Title: PICALM (Phosphatidylinositol binding clathrin assembly protein), Canis lupus

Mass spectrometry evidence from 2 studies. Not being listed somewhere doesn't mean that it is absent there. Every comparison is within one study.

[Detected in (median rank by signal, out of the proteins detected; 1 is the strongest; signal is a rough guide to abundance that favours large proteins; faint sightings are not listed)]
endothelial colony-forming cells: #850 of 7200 (1 study)

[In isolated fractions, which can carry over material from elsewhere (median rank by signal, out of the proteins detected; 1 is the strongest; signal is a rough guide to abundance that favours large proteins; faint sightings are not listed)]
jejunum, mucus: #700 of 3500 (1 study)
ileum, mucus: #680 of 3100 (1 study)
duodenum, mucus: #710 of 3300 (1 study)
distal colon, mucus: #990 of 3600 (1 study)